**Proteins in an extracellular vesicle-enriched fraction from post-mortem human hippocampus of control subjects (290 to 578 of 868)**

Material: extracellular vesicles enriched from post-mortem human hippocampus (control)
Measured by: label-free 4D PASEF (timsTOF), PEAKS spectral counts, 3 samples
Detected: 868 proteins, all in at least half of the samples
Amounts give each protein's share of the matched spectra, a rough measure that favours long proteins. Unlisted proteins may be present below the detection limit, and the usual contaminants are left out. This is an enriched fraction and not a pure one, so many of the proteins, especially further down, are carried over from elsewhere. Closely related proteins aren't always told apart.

GOT1 (Aspartate aminotransferase, cytoplasmic): 0.041%, usual location: cytoplasm; SHISA4 (Protein shisa-4): 0.041%, usual location: membrane; HSPH1 (Heat shock protein 105 kDa): 0.041%, usual location: cytoplasm; S100B (Protein S100-B): 0.041%, usual location: cytoplasm and nucleus; SEPTIN7 (Septin-7): 0.041%; SRGAP3 (SLIT-ROBO Rho GTPase-activating protein 3): 0.04%; RAB3A (Ras-related protein Rab-3A): 0.04%, usual location: cytoplasm and cytosol; H2BC15 (Histone H2B type 1-N): 0.04%, usual location: nucleus and chromosome.
H2BC12 (Histone H2B type 1-K): 0.04%, usual location: nucleus and chromosome; H2BC11 (Histone H2B type 1-J): 0.04%, usual location: nucleus and chromosome; H2BC4 (Histone H2B type 1-C/E/F/G/I): 0.04%, usual location: nucleus and chromosome; H2BC17 (Histone H2B type 1-O): 0.04%, usual location: nucleus and chromosome; H2BC14 (Histone H2B type 1-M): 0.04%, usual location: nucleus and chromosome; H2BC12L (Histone H2B type F-S): 0.04%, usual location: nucleus and chromosome; H2BC21 (Histone H2B type 2-E): 0.04%, usual location: nucleus and chromosome; H2BC5 (Histone H2B type 1-D): 0.04%, usual location: nucleus and chromosome.
H2BC3 (Histone H2B type 1-B): 0.04%, usual location: nucleus and chromosome; H2BC26 (Histone H2B type 3-B): 0.04%, usual location: nucleus and chromosome; H2BC18 (Histone H2B type 2-F): 0.04%, usual location: nucleus and chromosome; H2BC13 (Histone H2B type 1-L): 0.04%, usual location: nucleus and chromosome; H2BC9 (Histone H2B type 1-H): 0.04%, usual location: nucleus and chromosome; GNG7 (Guanine nucleotide-binding protein G(I)/G(S)/G(O) subunit gamma-7): 0.04%, usual location: cell membrane; TOM1 (Target of Myb1 membrane trafficking protein): 0.04%, usual location: cytoplasm and endosome membrane; MTSS2 (Protein MTSS 2): 0.039%.
MTHFD1 (C-1-tetrahydrofolate synthase cytoplasmic): 0.039%; FGA (Fibrinogen alpha chain): 0.039%, usual location: secreted; TAGLN3 (Transgelin-3): 0.038%; IGSF8 (Immunoglobulin superfamily member 8): 0.038%, usual location: cell membrane; PRKAR2A (cAMP-dependent protein kinase type II-alpha regulatory subunit): 0.038%; CRACDL (CRACD-like protein): 0.038%; NDRG4 (Protein NDRG4): 0.038%; PGK1 (Phosphoglycerate kinase 1): 0.037%, usual location: cytoplasm and cytosol.
NECAP2 (Adaptin ear-binding coat-associated protein 2): 0.037%; SMAP1 (Stromal membrane-associated protein 1): 0.037%; PRRT3 (Proline-rich transmembrane protein 3): 0.037%, usual location: membrane; HSPA12A (Heat shock 70 kDa protein 12A): 0.037%; PLCB1 (1-phosphatidylinositol 4 5-bisphosphate phosphodiesterase): 0.037%; MTDH (Protein LYRIC): 0.035%; CHCHD2P9 (Putative coiled-coil-helix-coiled-coil-helix domain-containing protein CHCHD2P9, mitochondrial): 0.035%, found in 2 of 3, usual location: mitochondrion; VTA1 (Vacuolar protein sorting-associated protein VTA1 homolog): 0.035%.
PHGDH (D-3-phosphoglycerate dehydrogenase): 0.035%; NUDCD2 (NudC domain-containing protein 2): 0.035%, found in 2 of 3, usual location: chromosome and centromere; SEPTIN8 (Septin-8): 0.034%, usual location: cytoplasm and cytoskeleton; SEC16A (Protein transport protein sec16): 0.034%; IST1 (IST1 homolog): 0.034%; MAP6D1 (MAP6 domain-containing protein 1): 0.034%, usual location: Golgi and cytoplasm; SEPTIN2 (Septin-2): 0.034%, found in 2 of 3; CLASP2 (CLIP-associating protein 2): 0.034%.
PSIP1 (PC4 and SFRS1-interacting protein): 0.034%, usual location: nucleus; MAP7D1 (MAP7 domain-containing protein 1): 0.034%, usual location: cytoplasm and cytoskeleton; RPL23A (60S ribosomal protein L23a): 0.034%; SYAP1 (Synapse-associated protein 1): 0.034%, usual location: cytoplasm and perinuclear region; PIN1 (Peptidyl-prolyl cis-trans isomerase): 0.034%; SORBS1 (Sorbin and SH3 domain-containing protein 1): 0.033%, usual location: cell junction and adherens junction; SH3GL2 (Endophilin-A1): 0.033%, usual location: cytoplasm and membrane; CBR1 (Carbonyl reductase [NADPH] 1): 0.033%, usual location: cytoplasm.
A0A2R8YDH4 (Tight junction protein 2): 0.033%; TJP2 (Tight junction protein ZO-2): 0.033%; ANXA1 (Annexin A1): 0.033%, usual location: nucleus and cytoplasm; SCOC (Short coiled-coil protein): 0.033%; PAICS (Multifunctional protein ADE2): 0.032%; SCG5 (Neuroendocrine protein 7B2): 0.032%; CTSB (Cathepsin B): 0.032%, usual location: lysosome and melanosome; FAM241B (Protein FAM241B): 0.032%, usual location: membrane.
TOM1L2 (TOM1-like protein 2): 0.032%; DYNC1LI2 (Cytoplasmic dynein 1 light intermediate chain 2): 0.032%, usual location: cytoplasm and cytoskeleton; GNAO1 (Guanine nucleotide-binding protein G(o) subunit alpha): 0.032%, usual location: cell membrane and membrane; UBL7 (Ubiquitin-like protein 7): 0.032%; DPYSL5 (Dihydropyrimidinase-related protein 5): 0.032%, usual location: cytoplasm; MIF (Macrophage migration inhibitory factor): 0.032%, usual location: secreted and cytoplasm; TAC1 (Protachykinin-1): 0.032%, usual location: secreted; MATR3 (Matrin-3): 0.032%, usual location: nucleus.
ATP6V1G1 (V-type proton ATPase subunit G 1): 0.032%, found in 2 of 3, usual location: apical cell membrane; ERMN (Ermin): 0.031%, usual location: cytoplasm and cytoskeleton; DENR (Density-regulated protein): 0.031%; UBC (Polyubiquitin-C): 0.031%; RPS27A (Ubiquitin-40S ribosomal protein S27a): 0.031%; UBB (Polyubiquitin-B): 0.031%; CAPRIN1 (Caprin-1): 0.031%, found in 2 of 3; ZC2HC1A (Zinc finger C2HC domain-containing protein 1A): 0.031%.
SRI (Sorcin): 0.03%; WDR44 (WD repeat-containing protein 44): 0.03%, usual location: cytoplasm and cytosol; BCL2L13 (Bcl-2-like protein 13): 0.03%; ALYREF (THO complex subunit 4): 0.03%, usual location: nucleus and cytoplasm; SYT1 (Synaptotagmin I isoform CRA_b): 0.03%, found in 2 of 3; LARP1 (La-related protein 1): 0.03%, usual location: cytoplasm and cytoplasmic granule; NCL (Nucleolin): 0.03%, found in 2 of 3, usual location: nucleus and nucleolus; HSPE1 (10 kDa heat shock protein, mitochondrial): 0.03%, usual location: mitochondrion.
HSPA1A (Heat shock 70 kDa protein 1A): 0.029%, usual location: cytoplasm and nucleus; HSPA1B (Heat shock 70 kDa protein 1B): 0.029%, usual location: cytoplasm and cytoskeleton; HNRNPD (Heterogeneous nuclear ribonucleoprotein D0): 0.029%; H2AC12 (Histone H2A type 1-H): 0.029%, usual location: nucleus and chromosome; H2AC7 (Histone H2A type 1-D): 0.029%, usual location: nucleus and chromosome; H2AC11 (Histone H2A type 1): 0.029%, usual location: nucleus and chromosome; H2AC4 (Histone H2A type 1-B/E): 0.029%, usual location: nucleus and chromosome; hCG_2039566 (Histone H2A): 0.029%.
H2AC20 (Histone H2A type 2-C): 0.029%, usual location: nucleus and chromosome; A0A0U1RRH7 (Histone H2A): 0.029%; H2AJ (Histone H2A.J): 0.029%, usual location: nucleus and chromosome; H2AC18 (Histone H2A type 2-A): 0.029%, usual location: nucleus and chromosome; H2AC14 (Histone H2A type 1-J): 0.029%, usual location: nucleus and chromosome; H2AC6 (Histone H2A type 1-C): 0.029%, usual location: nucleus and chromosome; H2AC25 (Histone H2A type 3): 0.029%, usual location: nucleus and chromosome; CAPZA2 (F-actin-capping protein subunit alpha): 0.029%.
SERBP1 (SERPINE1 mRNA-binding protein 1): 0.028%, usual location: cytoplasm and nucleus; SLC4A10 (Anion exchange protein): 0.028%; GSN (Gelsolin): 0.028%; NUTF2 (Nuclear transport factor 2): 0.028%, usual location: cytoplasm and cytosol; GNG3 (Guanine nucleotide-binding protein G(I)/G(S)/G(O) subunit gamma-3): 0.028%, usual location: cell membrane; CHMP5 (Charged multivesicular body protein 5): 0.028%, found in 2 of 3, usual location: cytoplasm and cytosol; H1-0 (Histone H1.0): 0.028%, found in 2 of 3, usual location: nucleus and chromosome; MAPK3 (Mitogen-activated protein kinase 3): 0.028%, usual location: cytoplasm and nucleus.
PSMF1 (Proteasome inhibitor PI31 subunit): 0.028%, usual location: cytoplasm and endoplasmic reticulum; LDHA (L-lactate dehydrogenase A chain): 0.028%, usual location: cytoplasm; APOA1 (Apolipoprotein A-I): 0.028%; MLC1 (Membrane protein MLC1): 0.028%; WNK1 (Serine/threonine-protein kinase WNK1): 0.028%; SEPTIN11 (Septin 11 isoform CRA_b): 0.027%; LGALS1 (Galectin-1): 0.027%, usual location: secreted and extracellular space; NDRG2 (Protein NDRG2): 0.027%, found in 2 of 3, usual location: cytoplasm and perinuclear region.
SEPTIN6 (Septin 6 isoform CRA_b): 0.027%; WASL (Actin nucleation-promoting factor WASL): 0.027%, usual location: cytoplasm and cytoskeleton; AMPD2 (AMP deaminase 2): 0.027%; SGTB (Small glutamine-rich tetratricopeptide repeat-containing protein beta): 0.027%; NDUFAB1 (Acyl carrier protein, mitochondrial): 0.027%, usual location: mitochondrion; AKAP5 (A-kinase anchor protein 5): 0.027%, usual location: postsynaptic recycling endosome membrane and cell projection; TSC22D2 (TSC22 domain family protein 2): 0.026%, found in 2 of 3; TKT (Transketolase): 0.026%.
PCBP1 (Poly(rC)-binding protein 1): 0.026%, usual location: nucleus and cytoplasm; PRDX6 (Peroxiredoxin-6): 0.026%, found in 2 of 3, usual location: cytoplasm and lysosome; KCNQ2 (Potassium voltage-gated channel subfamily KQT member 2): 0.026%, usual location: cell membrane; MAP7D2 (MAP7 domain-containing protein 2): 0.026%, usual location: cytoplasm and cytoskeleton; LNPK (Endoplasmic reticulum junction formation protein lunapark): 0.025%, usual location: endoplasmic reticulum; TACC1 (Transforming acidic coiled-coil-containing protein 1): 0.025%; YTHDF3 (YTH domain family member 3 isoform CRA_a): 0.025%; LSM14B (Protein LSM14 homolog B): 0.025%.
AP3S1 (AP-3 complex subunit sigma-1): 0.025%, usual location: Golgi and cytoplasmic vesicle membrane; SH3GLB2 (Endophilin-B2): 0.025%, usual location: cytoplasm; SCN2A (Sodium channel protein type 2 subunit alpha): 0.025%, usual location: cell membrane; C12orf57 (Protein C10): 0.025%; ICA1 (Islet cell autoantigen 1): 0.025%; REPS1 (RalBP1-associated Eps domain-containing protein 1): 0.025%, found in 2 of 3, usual location: membrane and clathrin-coated pit; SPTBN2 (Spectrin beta chain, non-erythrocytic 2): 0.025%, found in 2 of 3, usual location: cytoplasm and cytoskeleton; FAIM2 (Protein lifeguard 2): 0.025%, found in 2 of 3.
EEF1D (Elongation factor 1-delta): 0.024%, found in 2 of 3; COX5B (Cytochrome c oxidase subunit 5B, mitochondrial): 0.024%, found in 2 of 3, usual location: mitochondrion; CNKSR2 (Connector enhancer of kinase suppressor of ras 2): 0.024%; CTSD (Cathepsin D): 0.024%; MRTFB (Myocardin-related transcription factor B): 0.024%, usual location: nucleus; NDUFA2 (NADH dehydrogenase [ubiquinone] 1 alpha subcomplex subunit 2): 0.024%, usual location: mitochondrion; CKMT1A (Creatine kinase U-type, mitochondrial): 0.024%, usual location: mitochondrion; RAB3C (Ras-related protein Rab-3C): 0.024%, usual location: cell membrane.
CLINT1 (Clathrin interactor 1): 0.024%, usual location: cytoplasm and perinuclear region; PPM1E (Protein phosphatase 1E): 0.024%, usual location: nucleus and cytoplasm; TIMM13 (Mitochondrial import inner membrane translocase subunit Tim13): 0.024%, usual location: mitochondrion; IRS2 (Insulin receptor substrate 2): 0.024%, usual location: cytoplasm and cytosol; PAK3 (Serine/threonine-protein kinase PAK 3): 0.023%; CRAT (Carnitine O-acetyltransferase): 0.023%, found in 2 of 3; CTSL (Procathepsin L): 0.023%, usual location: lysosome and apical cell membrane; COX6B1 (Cytochrome c oxidase subunit 6B1): 0.023%, found in 2 of 3, usual location: mitochondrion.
MSN (Moesin): 0.023%, found in 2 of 3, usual location: cell membrane and cytoplasm; GNG12 (Guanine nucleotide-binding protein G(I)/G(S)/G(O) subunit gamma-12): 0.023%, usual location: cell membrane; GOT2 (Aspartate aminotransferase, mitochondrial): 0.023%, usual location: mitochondrion and cell membrane; PRDX2 (Peroxiredoxin-2): 0.023%, usual location: cytoplasm; ACTR1A (Alpha-centractin): 0.023%; PAK1 (Non-specific serine/threonine protein kinase): 0.022%; ATP6V1H (V-type proton ATPase subunit H): 0.022%, usual location: cytoplasmic vesicle and clathrin-coated vesicle membrane; GNG4 (Guanine nucleotide-binding protein G(I)/G(S)/G(O) subunit gamma-4): 0.022%, usual location: cell membrane.
PFN1 (Profilin-1): 0.022%, usual location: cytoplasm and cytoskeleton; PPP2R1A (Serine/threonine-protein phosphatase 2A 65 kDa regulatory subunit A alpha isoform): 0.022%, usual location: cytoplasm and nucleus; RAP1GAP2 (Rap1 GTPase-activating protein 2): 0.022%, usual location: cytoplasm and perinuclear region; SRCIN1 (SRC kinase signaling inhibitor 1): 0.022%, usual location: cytoplasm and cytoskeleton; SVIP (Small VCP/p97-interacting protein): 0.022%, usual location: membrane and smooth endoplasmic reticulum membrane; CDIP1 (Cell death-inducing p53-target protein 1): 0.022%, found in 2 of 3; NEDD4L (E3 ubiquitin-protein ligase NEDD4-like): 0.022%; CRYAB (Alpha-crystallin B chain): 0.022%.
PRKAR2B (cAMP-dependent protein kinase type II-beta regulatory subunit): 0.022%, found in 2 of 3, usual location: cytoplasm and cell membrane; EIF3J (Eukaryotic translation initiation factor 3 subunit J): 0.021%, found in 2 of 3; TMEM163 (Transmembrane protein 163): 0.021%, found in 2 of 3, usual location: cytoplasmic vesicle and secretory vesicle; PPP3R1 (Calcineurin subunit B type 1): 0.021%, found in 2 of 3; EPN2 (Epsin-2): 0.021%; CACNB1 (Voltage-dependent L-type calcium channel subunit beta-1): 0.021%, usual location: cell membrane and sarcolemma; HSPA6 (Heat shock 70 kDa protein 6): 0.021%, found in 2 of 3; SRRM2 (Serine/arginine repetitive matrix protein 2): 0.021%, usual location: nucleus.
SRP14 (Signal recognition particle 14 kDa protein): 0.021%, usual location: cytoplasm; PPP3CC (Serine/threonine-protein phosphatase 2B catalytic subunit gamma isoform): 0.021%, usual location: mitochondrion; PYGB (Glycogen phosphorylase, brain form): 0.02%; PITHD1 (PITH domain-containing protein 1): 0.02%; WASF3 (Actin-binding protein WASF3): 0.02%, usual location: cytoplasm and cytoskeleton; SEPTIN4 (Septin-4): 0.02%, usual location: cytoplasm and cell projection; MYL6 (Myosin light polypeptide 6): 0.02%; TNS1 (Tensin-1): 0.02%.
MTPN (Myotrophin): 0.02%, usual location: cytoplasm and nucleus; SYNCRIP (Heterogeneous nuclear ribonucleoprotein Q): 0.02%, usual location: cytoplasm and microsome; SEPTIN9 (Septin-9): 0.02%, usual location: cytoplasm and cytoskeleton; FKBP1A (Peptidyl-prolyl cis-trans isomerase FKBP1A): 0.02%, usual location: cytoplasm and cytosol; DDX1 (ATP-dependent RNA helicase DDX1): 0.02%; GDI1 (Rab GDP dissociation inhibitor alpha): 0.02%, usual location: cytoplasm and Golgi; AHCYL2 (Adenosylhomocysteinase 3): 0.02%, usual location: cytoplasm and microsome; SLC25A5 (ADP/ATP translocase 2): 0.02%, usual location: mitochondrion and membrane.
HNRNPK (Heterogeneous nuclear ribonucleoprotein K): 0.02%, usual location: cytoplasm and nucleus; WDR47 (WD repeat-containing protein 47): 0.02%, found in 2 of 3; IQSEC2 (IQ motif and SEC7 domain-containing protein 2): 0.02%, found in 2 of 3, usual location: cytoplasm; RAD23A (UV excision repair protein RAD23 homolog A): 0.02%, found in 2 of 3, usual location: nucleus; FAM171B (Protein FAM171B): 0.02%, found in 2 of 3, usual location: cytoplasmic granule and membrane; CNDP2 (Cytosolic non-specific dipeptidase): 0.02%, found in 2 of 3, usual location: cytoplasm; RDX (Radixin): 0.019%, found in 2 of 3, usual location: cell membrane and cytoplasm; AMER2 (APC membrane recruitment protein 2): 0.019%, found in 2 of 3, usual location: cell membrane.
GPHN (Molybdopterin molybdenumtransferase): 0.019%; VIP (VIP peptides): 0.019%; GPM6B (Neuronal membrane glycoprotein M6-b): 0.019%; PALM2AKAP2 (PALM2 and AKAP2 fusion): 0.019%; GNB1 (Guanine nucleotide-binding protein G(I)/G(S)/G(T) subunit beta-1): 0.019%; FKBP3 (Peptidyl-prolyl cis-trans isomerase FKBP3): 0.019%; CLU (Clusterin): 0.019%, usual location: secreted and cytoplasm; CBL (E3 ubiquitin-protein ligase CBL): 0.019%, usual location: cytoplasm and cell membrane.
SLC9A1 (Sodium/hydrogen exchanger 1): 0.019%, usual location: cell membrane and basolateral cell membrane; KHSRP (Far upstream element-binding protein 2): 0.019%; FUS (RNA-binding protein FUS): 0.019%, usual location: nucleus; KLC2 (Kinesin light chain 2): 0.019%, usual location: cytoplasm and cytoskeleton; PTGDS (Prostaglandin-H2 D-isomerase): 0.019%, usual location: rough endoplasmic reticulum and nucleus; QKI (KH domain-containing RNA-binding protein QKI): 0.019%, usual location: nucleus and cytoplasm; CSNK1D (Casein kinase I isoform delta): 0.019%, usual location: cytoplasm and nucleus; SQSTM1 (Sequestosome-1): 0.019%, usual location: cytoplasmic vesicle and autophagosome.
CAMLG (Guided entry of tail-anchored proteins factor CAMLG): 0.019%, usual location: endoplasmic reticulum; ARHGEF11 (Rho guanine nucleotide exchange factor 11): 0.019%, found in 2 of 3, usual location: cytoplasm and membrane; CEP170 (Centrosomal protein of 170 kDa): 0.018%; SHANK2 (SH3 and multiple ankyrin repeat domains protein 2): 0.018%; PACS1 (Phosphofurin acidic cluster sorting protein 1): 0.018%, usual location: Golgi; PFN2 (Profilin): 0.018%; NBEA (Neurobeachin): 0.018%; MAPRE2 (Microtubule-associated protein RP/EB family member 2): 0.018%, usual location: cytoplasm and cytoskeleton.
MARCKSL1 (MARCKS-related protein): 0.018%, found in 2 of 3, usual location: cytoplasm and cytoskeleton; SLC25A6 (ADP/ATP translocase 3): 0.018%, usual location: mitochondrion and membrane; MAPRE3 (Microtubule-associated protein RP/EB family member 3): 0.018%, found in 2 of 3; TAC3 (Tachykinin-3): 0.018%, found in 2 of 3, usual location: secreted; LMBRD2 (G-protein coupled receptor-associated protein LMBRD2): 0.018%, found in 2 of 3, usual location: cell membrane; FGB (Fibrinogen beta chain): 0.018%, found in 2 of 3, usual location: secreted; PSD3 (PH and SEC7 domain-containing protein 3): 0.018%, found in 2 of 3; SHC3 (SHC-transforming protein 3): 0.018%, found in 2 of 3.
PPP1CC (Serine/threonine-protein phosphatase): 0.017%, found in 2 of 3; KARS1 (Lysine--tRNA ligase): 0.017%, found in 2 of 3, usual location: cytoplasm and cytosol; VAPB (Vesicle-associated membrane protein-associated protein B/C): 0.017%, usual location: endoplasmic reticulum; TNKS1BP1 (182 kDa tankyrase-1-binding protein): 0.017%, usual location: nucleus and cytoplasm; ATXN2L (Ataxin-2-like protein): 0.017%, usual location: membrane and cytoplasm; DNM2 (Dynamin-2): 0.017%, usual location: cytoplasm and cytoskeleton; TPP1 (Tripeptidyl-peptidase 1): 0.017%; PTK2B (Protein-tyrosine kinase 2-beta): 0.017%, usual location: cytoplasm and perinuclear region.
WIPF2 (WAS/WASL-interacting protein family member 2): 0.017%; RAB11FIP5 (Rab11 family-interacting protein 5): 0.017%, usual location: cytoplasm and recycling endosome membrane; EEF1B2 (Elongation factor 1-beta): 0.017%; RAPGEF2 (Rap guanine nucleotide exchange factor 2): 0.017%; ATP6V0D1 (V-type proton ATPase subunit d 1): 0.017%, found in 2 of 3; DOCK4 (Dedicator of cytokinesis protein 4): 0.017%, usual location: cell membrane and cell projection; PPP1R2B (Protein phosphatase inhibitor 2 family member B): 0.017%; PPP1R2 (Protein phosphatase inhibitor 2): 0.017%.
PPIB (Peptidyl-prolyl cis-trans isomerase B): 0.017%, usual location: virion and endoplasmic reticulum; EIF4G1 (Eukaryotic translation initiation factor 4 gamma 1): 0.017%; DBNL (Drebrin-like protein): 0.017%; CLTC (Clathrin heavy chain 1): 0.017%, usual location: cytoplasmic vesicle membrane and membrane; HGS (Hepatocyte growth factor-regulated tyrosine kinase substrate): 0.017%; GRIPAP1 (GRIP1-associated protein 1): 0.016%, found in 2 of 3; CCT8 (T-complex protein 1 subunit theta): 0.016%, found in 2 of 3, usual location: cytoplasm and cytoskeleton; ATP5ME (ATP synthase F(0) complex subunit e, mitochondrial): 0.016%, usual location: mitochondrion.
NACA (Nascent polypeptide-associated complex subunit alpha, muscle-specific form): 0.016%, usual location: cytoplasm and nucleus; SMIM20 (Small integral membrane protein 20): 0.016%, usual location: mitochondrion and secreted; SORBS2 (Sorbin and SH3 domain-containing protein 2): 0.015%, usual location: cytoplasm and perinuclear region; DLD (Dihydrolipoyl dehydrogenase): 0.015%; SNX2 (Sorting nexin-2): 0.015%, found in 2 of 3, usual location: early endosome membrane and cell projection; GNB2 (Guanine nucleotide-binding protein G(I)/G(S)/G(T) subunit beta-2): 0.015%; NAPB (Beta-soluble NSF attachment protein): 0.015%, usual location: membrane; ATP5F1D (ATP synthase F(1) complex subunit delta, mitochondrial): 0.015%, usual location: mitochondrion.
NDUFS5 (NADH dehydrogenase [ubiquinone] iron-sulfur protein 5): 0.015%, usual location: mitochondrion; SOD2 (Superoxide dismutase): 0.015%; RIMS1 (Regulating synaptic membrane exocytosis protein 1): 0.015%; FUBP1 (Far upstream element-binding protein 1): 0.015%, found in 2 of 3, usual location: nucleus; REPS2 (RalBP1-associated Eps domain-containing protein 2): 0.015%, usual location: cytoplasm; COX4I1 (Cytochrome c oxidase subunit 4 isoform 1, mitochondrial): 0.015%, usual location: mitochondrion; FSCN1 (Fascin): 0.015%, usual location: cytoplasm and cytosol; DNM3 (Dynamin-3): 0.015%.
EIF4G3 (Eukaryotic translation initiation factor 4 gamma 3): 0.015%; MAPK1 (Mitogen-activated protein kinase 1): 0.015%, usual location: cytoplasm and cytoskeleton; SKP1 (S-phase kinase-associated protein 1): 0.015%; RBMX (RNA-binding motif protein, X chromosome): 0.015%, usual location: nucleus; GNG10 (Guanine nucleotide-binding protein G(I)/G(S)/G(O) subunit gamma-10): 0.015%, usual location: cell membrane; TPM3 (Tropomyosin alpha-3 chain): 0.015%; CAMK4 (Calcium/calmodulin-dependent protein kinase type IV): 0.015%, usual location: cytoplasm and nucleus; KIAA0513 (Uncharacterized protein KIAA0513): 0.015%.
OLA1 (Obg-like ATPase 1): 0.015%, found in 2 of 3.